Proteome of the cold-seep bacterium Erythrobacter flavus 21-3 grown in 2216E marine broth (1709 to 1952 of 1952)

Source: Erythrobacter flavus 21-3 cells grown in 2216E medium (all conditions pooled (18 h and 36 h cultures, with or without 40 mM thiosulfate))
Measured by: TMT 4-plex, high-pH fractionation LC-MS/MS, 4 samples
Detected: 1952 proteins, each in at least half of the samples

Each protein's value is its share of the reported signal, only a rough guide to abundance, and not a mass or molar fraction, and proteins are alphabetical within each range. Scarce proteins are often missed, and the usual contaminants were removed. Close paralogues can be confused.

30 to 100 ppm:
ccmE cytochrome c maturation protein CcmE
ctaD cytochrome c oxidase subunit I
D0Y83_00015 HesA/MoeB/ThiF family protein
D0Y83_00215 LysM peptidoglycan-binding domain-containing protein
D0Y83_00230 WYL domain-containing transcriptional regulator
D0Y83_00325 bifunctional adenosylcobinamide kinase/adenosylcobinamide-phosphate guanylyltransferase
D0Y83_00425 phosphoribosyl-ATP diphosphatase
D0Y83_00525 DUF3008 family protein
D0Y83_00530 DUF1810 family protein
D0Y83_00610 type II toxin-antitoxin system death-on-curing family toxin
D0Y83_00810 MarR family transcriptional regulator
D0Y83_00915 restriction endonuclease
D0Y83_00985 2-nitropropane dioxygenase
D0Y83_01110 nuclear transport factor 2 family protein
D0Y83_01140 DUF2927 domain-containing protein
D0Y83_01150 mechanosensitive ion channel family protein
D0Y83_01165 endonuclease/exonuclease/phosphatase family protein
D0Y83_01420 TlpA family protein disulfide reductase
D0Y83_01645 copper resistance system multicopper oxidase
D0Y83_02065 DUF4112 domain-containing protein
D0Y83_02230 DUF2793 domain-containing protein
D0Y83_02245 MFS transporter
D0Y83_02295 Photosynthetic complex assembly protein
D0Y83_02460 penicillin-binding protein activator LpoB
D0Y83_02670 Uncharacterized protein
D0Y83_02740 metalloendopeptidase
D0Y83_02765 polymer-forming cytoskeletal protein
D0Y83_03170 helix-turn-helix domain-containing protein
D0Y83_03390 ATPase
D0Y83_03410 XRE family transcriptional regulator
D0Y83_03665 nucleotidyl transferase AbiEii/AbiGii toxin family protein
D0Y83_03810 ABC transporter permease
D0Y83_03895 agmatine deiminase family protein
D0Y83_03925 acyl-CoA synthetase
D0Y83_04035 Uncharacterized protein
D0Y83_04215 HAMP domain-containing protein
D0Y83_04300 ABC transporter permease subunit
D0Y83_04310 DUF995 domain-containing protein
D0Y83_04450 DUF2171 domain-containing protein
D0Y83_04795 N-formylglutamate amidohydrolase
D0Y83_05065 1-acyl-sn-glycerol-3-phosphate acyltransferase
D0Y83_05255 twin-arginine translocation pathway signal
D0Y83_05320 prephenate dehydratase
D0Y83_05350 acyl-CoA dehydrogenase
D0Y83_05390 phosphatidylserine/phosphatidylglycerophosphate/ cardiolipin synthase family protein
D0Y83_05410 cytidine deaminase
D0Y83_05415 LD-carboxypeptidase
D0Y83_05655 FecR family protein
D0Y83_05685 multidrug efflux RND transporter permease subunit
D0Y83_05815 DUF1499 domain-containing protein
D0Y83_05940 4Fe-4S dicluster domain-containing protein
D0Y83_05990 RidA family protein
D0Y83_06095 MipA/OmpV family protein
D0Y83_06165 Polysaccharide deacetylase
D0Y83_06175 NAD(P)/FAD-dependent oxidoreductase
D0Y83_06270 methyltransferase domain-containing protein
D0Y83_06550 Uncharacterized protein
D0Y83_06640 BLUF domain-containing protein
D0Y83_06745 Uncharacterized protein
D0Y83_06830 ATP-binding protein
D0Y83_06835 tRNA-binding protein
D0Y83_07065 DUF4163 domain-containing protein
D0Y83_07230 DUF429 domain-containing protein
D0Y83_07420 HAMP domain-containing protein
D0Y83_07480 2Fe-2S ferredoxin
D0Y83_07595 Uncharacterized protein
D0Y83_07635 fatty acid--CoA ligase
D0Y83_07645 ParD-like family protein
D0Y83_07675 EAL domain-containing protein
D0Y83_07880 molecular chaperone DnaJ
D0Y83_07930 PaaI family thioesterase
D0Y83_08055 Uncharacterized protein
D0Y83_08095 dihydroorotase
D0Y83_08225 PAS domain-containing protein
D0Y83_08350 RNA polymerase sigma factor
D0Y83_08580 phosphatidylserine decarboxylase
D0Y83_08700 potassium transporter Kup
D0Y83_08725 EAL domain-containing protein
D0Y83_08760 Uncharacterized protein
D0Y83_08785 Tetratricopeptide repeat protein
D0Y83_08805 2-5 RNA ligase family protein
D0Y83_08995 Uncharacterized protein
D0Y83_09005 DUF305 domain-containing protein
D0Y83_09045 periplasmic heavy metal sensor
D0Y83_09060 copper resistance protein B
D0Y83_09235 maleylacetate reductase
D0Y83_09305 Curlin associated protein
D0Y83_09320 curlin
D0Y83_09435 TlyA family RNA methyltransferase
D0Y83_09470 alpha/beta hydrolase
D0Y83_09490 DUF1311 domain-containing protein
D0Y83_09520 tyrosine recombinase
D0Y83_09600 nucleotidyltransferase family protein
D0Y83_09670 succinate dehydrogenase assembly factor 2
D0Y83_09860 Tryptophan halogenase
D0Y83_09960 Tetratricopeptide repeat protein
D0Y83_10060 Porin
D0Y83_10085 flavodoxin family protein
D0Y83_10200 exodeoxyribonuclease VII small subunit
D0Y83_10285 RNA methyltransferase
D0Y83_10380 DUF3618 domain-containing protein
D0Y83_10435 LuxR family transcriptional regulator
D0Y83_10515 aminoacyl-tRNA hydrolase
D0Y83_10525 TraB/GumN family protein
D0Y83_10730 copper chaperone PCu(A)C
D0Y83_10770 MFS transporter
D0Y83_10915 LysR family transcriptional regulator
D0Y83_10940 AraC family transcriptional regulator
D0Y83_10965 class A beta-lactamase-related serine hydrolase
D0Y83_10995 Uncharacterized protein
D0Y83_11255 DUF1178 family protein
D0Y83_11300 Phosphodiester glycosidase domain-containing protein
D0Y83_11355 Uncharacterized protein
D0Y83_11375 type III pantothenate kinase
D0Y83_11395 NADH-quinone oxidoreductase subunit L
D0Y83_11505 class I SAM-dependent methyltransferase
D0Y83_11510 caspase family protein
D0Y83_11535 N-acetylmuramoyl-L-alanine amidase
D0Y83_11545 class I SAM-dependent methyltransferase
D0Y83_11600 DUF3473 domain-containing protein
D0Y83_11645 acyl carrier protein
D0Y83_11735 ABC transporter ATP-binding protein
D0Y83_11795 alpha/beta hydrolase
D0Y83_11860 peptidylprolyl isomerase
D0Y83_11910 serine hydrolase
D0Y83_12130 2-hydroxychromene-2-carboxylate isomerase
D0Y83_12235 NADPH:quinone oxidoreductase family protein
D0Y83_12260 ATP-binding protein
D0Y83_12390 PDZ domain-containing protein
D0Y83_12410 response regulator
D0Y83_12645 DUF1801 domain-containing protein
D0Y83_12650 DksA/TraR family C4-type zinc finger protein
D0Y83_12740 iron ABC transporter substrate-binding protein
D0Y83_12820 Uncharacterized protein
D0Y83_13230 cell wall hydrolase
D0Y83_13310 tyrosine-protein phosphatase
D0Y83_13330 TIGR02281 family clan AA aspartic protease
D0Y83_13445 Uncharacterized protein
D0Y83_13570 acetolactate synthase large subunit
D0Y83_13745 ATPase
D0Y83_13865 TPM domain-containing protein
D0Y83_13945 alpha/beta hydrolase
D0Y83_13965 Uncharacterized protein
D0Y83_14005 lipopolysaccharide biosynthesis protein
D0Y83_14075 glutamate 5-kinase
D0Y83_14095 DUF934 domain-containing protein
D0Y83_14315 DUF448 domain-containing protein
D0Y83_14590 flavin reductase
D0Y83_14675 PAS domain S-box protein
D0Y83_14700 guanylate cyclase
D0Y83_14825 flagellar hook protein
D0Y83_14850 flagellar biogenesis protein
D0Y83_15155 TonB-dependent receptor
D0Y83_15170 sugar kinase
D0Y83_15245 YeeE/YedE family protein
D0Y83_15345 ShlB/FhaC/HecB family hemolysin secretion/activation protein
D0Y83_15540 Uncharacterized protein
D0Y83_15595 VUT family protein
flgI flagellar basal body P-ring protein FlgI
flgK flagellar hook-associated protein FlgK
fliF flagellar M-ring protein FliF
glk glucokinase
ligD DNA ligase D
mce methylmalonyl-CoA epimerase
motA flagellar motor stator protein MotA
otsB trehalose-phosphatase
radA DNA repair protein RadA
truB tRNA pseudouridine(55) synthase TruB

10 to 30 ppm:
D0Y83_00955 NfeD family protein
D0Y83_01065 DUF1244 domain-containing protein
D0Y83_01665 DUF4440 domain-containing protein
D0Y83_01740 RES domain-containing protein
D0Y83_02240 superoxide dismutase family protein
D0Y83_02840 N-acetyltransferase
D0Y83_03090 DAGKc domain-containing protein
D0Y83_03355 Uncharacterized protein
D0Y83_04170 N-acetyltransferase
D0Y83_04225 EF-hand domain-containing protein
D0Y83_04305 ATP-binding cassette domain-containing protein
D0Y83_04675 TonB-dependent receptor
D0Y83_04830 murein L,D-transpeptidase
D0Y83_05075 prephenate/arogenate dehydrogenase family protein
D0Y83_05525 DUF1905 domain-containing protein
D0Y83_05620 VIT family protein
D0Y83_05640 chemotaxis protein
D0Y83_05695 TetR/AcrR family transcriptional regulator
D0Y83_06025 SDR family oxidoreductase
D0Y83_06075 TIGR00730 family Rossman fold protein
D0Y83_06080 DUF2155 domain-containing protein
D0Y83_06275 Glycerophosphoryl diester phosphodiesterase membrane domain-containing protein
D0Y83_06290 CoA ester lyase
D0Y83_06595 sigma-70 family RNA polymerase sigma factor
D0Y83_06625 M67 family peptidase
D0Y83_06670 SIMPL domain-containing protein
D0Y83_06700 Uncharacterized protein
D0Y83_06795 Uncharacterized protein
D0Y83_06875 enoyl-CoA hydratase
D0Y83_07150 phospho-N-acetylmuramoyl-pentapeptide- transferase
D0Y83_07610 alpha/beta hydrolase
D0Y83_07790 3-phytase
D0Y83_07795 PepSY domain-containing protein
D0Y83_07970 holo-ACP synthase
D0Y83_08020 SURF1 family protein
D0Y83_08175 tRNA (cytidine(34)-2-O)-methyltransferase
D0Y83_08245 flavin-binding protein
D0Y83_08390 XRE family transcriptional regulator
D0Y83_08920 aldehyde dehydrogenase family protein
D0Y83_09080 Uncharacterized protein
D0Y83_09345 GNAT family N-acetyltransferase
D0Y83_10180 DUF3052 family protein
D0Y83_10410 Carotenoid 1,2-hydratase
D0Y83_11065 PAS domain-containing protein
D0Y83_11405 NADH-quinone oxidoreductase subunit J
D0Y83_11680 N-formylglutamate amidohydrolase
D0Y83_12170 TIGR04222 domain-containing membrane protein
D0Y83_12710 Lysozyme
D0Y83_13005 Uncharacterized protein
D0Y83_13580 DUF559 domain-containing protein
D0Y83_13590 nitroreductase
D0Y83_13665 TauD/TfdA family dioxygenase
D0Y83_14355 Uncharacterized protein
D0Y83_14620 TetR/AcrR family transcriptional regulator
D0Y83_14625 long-chain fatty acid--CoA ligase
D0Y83_14955 glycosyltransferase
D0Y83_15025 Sulfatase N-terminal domain-containing protein
D0Y83_15055 SCO family protein
D0Y83_15315 Acyl-CoA dehydrogenase/oxidase C-terminal domain-containing protein
D0Y83_15320 helix-turn-helix transcriptional regulator
lptG LPS export ABC transporter permease LptG
nuoN NADH-quinone oxidoreductase subunit NuoN
pstA phosphate ABC transporter permease PstA
purN phosphoribosylglycinamide formyltransferase
recF DNA replication/repair protein RecF
soxR redox-sensitive transcriptional activator SoxR
tatB twin-arginine translocase subunit TatB
thpR RNA 2,3-cyclic phosphodiesterase
virB11 P-type DNA transfer ATPase VirB11

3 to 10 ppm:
D0Y83_03985 DNA polymerase III subunit delta
D0Y83_07745 NAD(P)/FAD-dependent oxidoreductase
D0Y83_11590 TIGR03087 family PEP-CTERM/XrtA system glycosyltransferase
D0Y83_12520 sodium:proton exchanger
D0Y83_13370 GNAT family N-acetyltransferase
thyA thymidylate synthase

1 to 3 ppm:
D0Y83_05865 GNAT family N-acetyltransferase